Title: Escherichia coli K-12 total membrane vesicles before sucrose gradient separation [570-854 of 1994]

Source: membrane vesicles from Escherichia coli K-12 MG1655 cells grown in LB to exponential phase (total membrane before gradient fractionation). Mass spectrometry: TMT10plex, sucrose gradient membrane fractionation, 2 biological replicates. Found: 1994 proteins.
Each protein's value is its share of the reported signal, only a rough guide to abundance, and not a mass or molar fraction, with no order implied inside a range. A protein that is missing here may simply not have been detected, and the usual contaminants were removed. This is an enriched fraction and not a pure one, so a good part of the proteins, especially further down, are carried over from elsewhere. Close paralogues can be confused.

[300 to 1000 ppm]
- Aconitate hydratase A (acnA)
- Aerobic respiration control protein ArcA (arcA)
- Phospho-2-dehydro-3-deoxyheptonate aldolase, Phe-sensitive (aroG)
- Phospho-2-dehydro-3-deoxyheptonate aldolase, Trp-sensitive (aroH)
- Arginine transport ATP-binding protein ArtP (artP)
- Asparagine synthetase B [glutamine-hydrolyzing] (asnB)
- Aspartate ammonia-lyase (aspA)
- Aspartate--tRNA ligase (aspS)
- Signal transduction histidine-protein kinase BaeS (baeS)
- Cellulose biosynthesis protein BcsG (bcsG)
- Branched-chain amino acid permease BrnQ (brnQ)
- Sensor histidine kinase BtsS (btsS)
- Curved DNA-binding protein (cbpA)
- Cytochrome c-type biogenesis protein CcmE (ccmE)
- Cytochrome c-type biogenesis protein CcmH (ccmH)
- PTS system glucose-specific EIIA component (crr)
- Peptide transporter CstA (cstA)
- Sensor histidine kinase CusS (cusS)
- Adenylate cyclase (cyaA)
- C4-dicarboxylate transporter DcuA (dcuA)
- Anaerobic C4-dicarboxylate transporter DcuC (dcuC)
- Sensor histidine kinase DcuS (dcuS)
- Protein DedA (dedA)
- Serine endoprotease DegS (degS)
- Probable diguanylate cyclase DgcI (dgcI)
- Probable diguanylate cyclase DgcQ (dgcQ)
- DNA polymerase III subunit tau (dnaX)
- Disulfide bond formation protein B (dsbB)
- Thiol:disulfide interchange protein DsbD (dsbD)
- Kdo(2)-lipid A phosphoethanolamine 7''-transferase (eptB)
- Sensor protein EvgS (evgS)
- Exu regulon transcriptional regulator (exuR)
- 3-hydroxydecanoyl-[acyl-carrier-protein] dehydratase (fabA)
- 3-oxoacyl-[acyl-carrier-protein] synthase 1 (fabB)
- Fructose-bisphosphate aldolase class 2 (fbaA)
- Fructose-1,6-bisphosphatase class 1 (fbp)
- Formate dehydrogenase, nitrate-inducible, iron-sulfur subunit (fdnH)
- Flagellar biosynthesis protein FlhA (flhA)
- Flagellar protein FliL (fliL)
- Fumarate and nitrate reduction regulatory protein (fnr)
- Formate channel FocA (focA)
- Bacterial non-heme ferritin (ftnA)
- Cell division protein FtsA (ftsA)
- Cell division protein FtsL (ftsL)
- Probable peptidoglycan glycosyltransferase FtsW (ftsW)
- PTS system galactitol-specific EIIA component (gatA)
- Guanine/hypoxanthine permease GhxP (ghxP)
- UDP-galactopyranose mutase (glf)
- Glycogen synthase (glgA)
- 1,4-alpha-glucan branching enzyme GlgB (glgB)
- Glutamine transport system permease protein GlnP (glnP)
- Glutamine--tRNA ligase (glnS)
- Fructose-1,6-bisphosphatase 1 class 2 (glpX)
- Glutathione import ATP-binding protein GsiA (gsiA)
- Inosine-5'-monophosphate dehydrogenase (guaB)
- DNA helicase IV (helD)
- Glutamyl-tRNA reductase (hemA)
- Ferrochelatase (hemH)
- Oxygen-independent coproporphyrinogen III oxidase (hemN)
- High frequency lysogenization protein HflD (hflD)
- GTPase HflX (hflX)
- Histidine/lysine/arginine/ornithine transport ATP-binding protein HisP (hisP)
- ADP-L-glycero-D-manno-heptose-6-epimerase (hldD)
- DNA-binding protein H-NS (hns)
- Sensor histidine kinase HprS (hprS)
- Type I restriction enzyme EcoKI methylase subunit (hsdM)
- Type I restriction enzyme EcoKI endonuclease subunit (hsdR)
- Hydrogenase-2 operon protein HybA (hybA)
- Farnesyl diphosphate synthase (ispA)
- Sensor protein KdpD (kdpD)
- Glutathione-regulated potassium-efflux system protein KefC (kefC)
- Alpha-ketoglutarate permease (kgtP)
- Lipopolysaccharide export system protein LptA (lptA)
- UDP-2,3-diacylglucosamine hydrolase (lpxH)
- Tetraacyldisaccharide 4'-kinase (lpxK)
- Lipid A biosynthesis lauroyltransferase (lpxL)
- Lipid A 1-diphosphate synthase (lpxT)
- Lysine--tRNA ligase, heat inducible (lysU)
- NADP-dependent malic enzyme (maeB)
- Maltose/maltodextrin-binding periplasmic protein (malE)
- Maltose operon periplasmic protein (malM)
- Type IV methyl-directed restriction enzyme EcoKMcrB subunit (mcrB)
- Multidrug resistance-like ATP-binding protein MdlB (mdlB)
- Multidrug resistance protein MdtK (mdtK)
- tRNA-2-methylthio-N(6)-dimethylallyladenosine synthase (miaB)
- Intermembrane phospholipid transport system permease protein MlaE (mlaE)
- Membrane-bound lytic murein transglycosylase B (mltB)
- tRNA modification GTPase MnmE (mnmE)
- Molybdenum import ATP-binding protein ModC (modC)
- UDP-N-acetylmuramoyl-tripeptide--D-alanyl-D-alanine ligase (murF)
- DNA-binding transcriptional dual regulator NagC (nagC)
- N-acetylneuraminate lyase (nanA)
- Periplasmic nitrate reductase (napA)
- Respiratory nitrate reductase 2 alpha chain (narZ)
- Na(+)/H(+) antiporter NhaB (nhaB)
- Lipoprotein 28 (nlpA)
- Putative outer membrane porin protein NmpC (nmpC)
- NADH-quinone oxidoreductase subunit A (nuoA)
- NADH-quinone oxidoreductase subunit H (nuoH)
- NADH-quinone oxidoreductase subunit L (nuoL)
- Transcription termination/antitermination protein NusA (nusA)
- Trehalose-6-phosphate synthase (otsA)
- Probable cyclic di-GMP phosphodiesterase PdeN (pdeN)
- Peptidase B (pepB)
- Putative permease PerM (perM)
- Pyruvate formate-lyase 1-activating enzyme (pflA)
- Glucose-6-phosphate isomerase (pgi)
- Phosphoglycerate kinase (pgk)
- CDP-diacylglycerol--glycerol-3-phosphate 3-phosphatidyltransferase (pgsA)
- Bifunctional chorismate mutase/prephenate dehydratase (pheA)
- Outer membrane porin PhoE (phoE)
- Phosphate regulon sensor protein PhoR (phoR)
- Phosphate-specific transport system accessory protein PhoU (phoU)
- Metalloprotease PmbA (pmbA)
- Nicotinate phosphoribosyltransferase (pncB)
- Spermidine/putrescine transport system permease protein PotC (potC)
- NAD-dependent dihydropyrimidine dehydrogenase subunit PreT (preT)
- Proline-specific permease ProY (proY)
- Ribose-phosphate pyrophosphokinase (prs)
- Sodium/proline symporter (putP)
- Pyruvate kinase II (pykA)
- Orotidine 5'-phosphate decarboxylase (pyrF)
- Sensor protein QseC (qseC)
- Regulatory ATPase RavA (ravA)
- ATP-dependent DNA helicase Rep (rep)
- Glucose-1-phosphate thymidylyltransferase 1 (rfbA)
- ATP-dependent RNA helicase RhlE (rhlE)
- Bifunctional riboflavin kinase/FMN adenylyltransferase (ribF)
- Ribosomal RNA large subunit methyltransferase K/L (rlmL)
- Ribosomal large subunit pseudouridine synthase B (rluB)
- Ribosomal large subunit pseudouridine synthase C (rluC)
- Small ribosomal subunit protein bS16 (rpsP)
- Sigma-E factor regulatory protein RseB (rseB)
- Sensor protein RstB (rstB)
- Protein SanA (sanA)
- Putrescine export system ATP-binding protein SapF (sapF)
- Succinate dehydrogenase cytochrome b556 subunit (sdhC)
- Protein translocase subunit SecE (secE)
- Selenide, water dikinase (selD)
- SsrA-binding protein (smpB)
- PTS system glucitol/sorbitol-specific EIIC component (srlA)
- Sorbitol-6-phosphate 2-dehydrogenase (srlD)
- Succinate--CoA ligase [ADP-forming] subunit alpha (sucD)
- Chaperone SurA (surA)
- Transaldolase B (talB)
- Sec-independent protein translocase protein TatE (tatE)
- L-cystine transporter TcyP (tcyP)
- tRNA sulfurtransferase (thiI)
- Threonine/serine transporter ThrP (thrP)
- Tol-Pal system protein TolR (tolR)
- tRNA uridine(34) hydroxylase (trhO)
- tRNA hydroxylation protein P (trhP)
- tRNA (cytidine/uridine-2'-O-)-methyltransferase TrmJ (trmJ)
- Tryptophan synthase beta chain (trpB)
- Methyl-accepting chemotaxis protein I (tsr)
- Tyrosine--tRNA ligase (tyrS)
- Putative uric acid sigma-54-dependent transcriptional regulator UacR (uacR)
- Uracil phosphoribosyltransferase (upp)
- Universal stress protein A (uspA)
- Universal stress protein F (uspF)
- UvrABC system protein A (uvrA)
- Lipopolysaccharide glucosyltransferase WaaG (waaG)
- UPF0325 protein YaeH (yaeH)
- Inner membrane transport protein YajR (yajR)
- Uncharacterized lipoprotein YbaY (ybaY)
- Uncharacterized protein YbcH (ybcH)
- PhoH-like protein (ybeZ)
- Probable multidrug ABC transporter ATP-binding protein YbhF (ybhF)
- Probable L,D-transpeptidase YbiS (ybiS)
- Ribosomal protein S12 methylthiotransferase accessory factor YcaO (ycaO)
- Inner membrane protein YccS (yccS)
- Ribosome-binding ATPase YchF (ychF)
- Putative ABC transporter periplasmic-binding protein YcjN (ycjN)
- NADP-dependent 3-hydroxy acid dehydrogenase YdfG (ydfG)
- Uncharacterized protein YdhJ (ydhJ)
- Uncharacterized protein YdiY (ydiY)
- Uncharacterized lipoprotein YeaY (yeaY)
- Inner membrane protein YedI (yedI)
- Uncharacterized ABC transporter ATP-binding protein YejF (yejF)
- Dye-decolorizing peroxidase YfeX (yfeX)
- Uncharacterized tRNA/rRNA methyltransferase YfiF (yfiF)
- UPF0053 inner membrane protein YfjD (yfjD)
- Putative acid--amine ligase YgiC (ygiC)
- UPF0313 protein YgiQ (ygiQ)
- UPF0597 protein YhaM (yhaM)
- Uncharacterized protein YheO (yheO)
- Uncharacterized protein YhfK (yhfK)
- Protein YhjJ (yhjJ)
- Probable lipoprotein YiaD (yiaD)
- Uncharacterized protein YibQ (yibQ)
- Putative transport protein YidE (yidE)
- Uncharacterized protein YiiQ (yiiQ)
- Putative inorganic phosphate export protein YjbB (yjbB)
- Uncharacterized protein YjgR (yjgR)
- Uncharacterized protein YjiN (yjiN)
- Outer membrane lipoprotein YnbE (ynbE)
- Uncharacterized protein YniB (yniB)
- Sensor histidine kinase YpdA (ypdA)
- Uncharacterized protein YpfJ (ypfJ)
- Inner membrane protein YqjE (yqjE)
- Cell division protein YtfB (ytfB)
- Zinc transport protein ZntB (zntB)
- Zinc import ATP-binding protein ZnuC (znuC)

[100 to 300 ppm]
- Adenosine deaminase (add)
- N-acetylmuramoyl-L-alanine amidase AmiD (amiD)
- Protein AmpE (ampE)
- Anhydromuropeptide permease (ampG)
- Aromatic amino acid transport protein AroP (aroP)
- Valine--pyruvate aminotransferase (avtA)
- Pantothenate kinase (coaA)
- Protein CreA (creA)
- HTH-type transcriptional regulator CysB (cysB)
- C4-dicarboxylic acid transporter DauA (dauA)
- Phosphopentomutase (deoB)
- Diacylglycerol kinase (dgkA)
- PEP-dependent dihydroxyacetone kinase, phosphoryl donor subunit DhaM (dhaM)
- DNA primase (dnaG)
- Thiol:disulfide interchange protein DsbE (dsbE)
- Elongation factor P (efp)
- D-erythrose-4-phosphate dehydrogenase (epd)
- Biopolymer transport protein ExbD (exbD)
- Long-chain-fatty-acid--CoA ligase (fadD)
- Fe(3+) dicitrate-binding periplasmic protein FecB (fecB)
- Iron(3+)-hydroxamate import ATP-binding protein FhuC (fhuC)
- FKBP-type peptidyl-prolyl cis-trans isomerase FkpA (fkpA)
- Dihydrofolate synthase/folylpolyglutamate synthase (folC)
- UPF0716 protein FxsA (fxsA)
- Galactose-proton symporter (galP)
- DNA-binding transcriptional regulator NtrC (glnG)
- Glycerol uptake facilitator protein (glpF)
- Probable phosphoglycerate mutase GpmB (gpmB)
- Protein HdeD (hdeD)
- Type I restriction enzyme EcoKI specificity subunit (hsdS)
- Hydrogenase-2 small chain (hybO)
- Small heat shock protein IbpA (ibpA)
- Protein InaA (inaA)
- Lipopolysaccharide export system protein LptC (lptC)
- Leucine-responsive regulatory protein (lrp)
- PTS system maltose-specific EIICB component (malX)
- Multidrug resistance protein MdtB (mdtB)
- Murein DD-endopeptidase MepM (mepM)
- Glutamate racemase (murI)
- Lipid II flippase MurJ (murJ)
- Ribonucleotide monophosphatase NagD (nagD)
- Nitrite transporter NirC (nirC)
- Lysophospholipase L2 (pldB)
- Exopolyphosphatase (ppx)
- NAD-dependent dihydropyrimidine dehydrogenase subunit PreA (preA)
- Peptide chain release factor RF2 (prfB)
- RNA chaperone ProQ (proQ)
- Phage shock protein C (pspC)
- Phosphate transport system permease protein PstA (pstA)
- DNA repair protein RadA (radA)
- UPF0125 protein RatB (ratB)
- Exoribonuclease 2 (rnb)
- Ribonuclease 3 (rnc)
- Truncated inactive ribonuclease PH (rph)
- Large ribosomal subunit protein bL33 (rpmG)
- Large ribosomal subunit protein bL36A (rpmJ)
- RNA polymerase sigma-54 factor (rpoN)
- Small ribosomal subunit protein uS19 (rpsS)
- Ion-translocating oxidoreductase complex subunit E (rsxE)
- Succinate dehydrogenase hydrophobic membrane anchor subunit (sdhD)
- Soluble lytic murein transglycosylase (slt)
- Bifunctional (p)ppGpp synthase/hydrolase SpoT (spoT)
- Succinate--CoA ligase [ADP-forming] subunit beta (sucC)
- tRNA threonylcarbamoyladenosine dehydratase (tcdA)
- Propionate kinase (tdcD)
- Tryptophan--tRNA ligase (trpS)
- T-protein (tyrA)
- Response regulator UvrY (uvrY)
- O-antigen ligase (waaL)
- Exodeoxyribonuclease 7 large subunit (xseA)
- Uncharacterized lipoprotein YajI (yajI)
- Putative NAD(P)-binding protein YbjT (ybjT)
- Modulator of FtsH protease YccA (yccA)
- Uncharacterized lipoprotein YceB (yceB)
- Uncharacterized oxidoreductase YciK (yciK)
- UPF0283 membrane protein YcjF (ycjF)
- Outer membrane protein YfaZ (yfaZ)
- Uncharacterized protein YfhG (yfhG)
- Uncharacterized protein YfjW (yfjW)
- Uncharacterized protein YgaM (ygaM)
- Uncharacterized oxidoreductase YgjR (ygjR)
- Cell division protein ZapD (zapD)